## syn1, Synapsin I in Danio rerio

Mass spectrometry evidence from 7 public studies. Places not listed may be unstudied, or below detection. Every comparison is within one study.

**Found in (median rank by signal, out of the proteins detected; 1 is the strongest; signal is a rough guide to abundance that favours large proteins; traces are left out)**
• tectum and habenula [#73 of 720 (1 study)]
• telencephalon [#74 of 700 (1 study)]
• medulla oblongata [#170 of 580 (1 study)]
• larva [#1300 of 6000 (1 study)]
• eye [#1600 of 2700 (1 study)]
• embryo [#2300 of 4600 (2 studies, 870 to 3800)]
• atrium [#3400 of 5300 (1 study)]
• larval trunk [#3900 of 5700 (1 study)]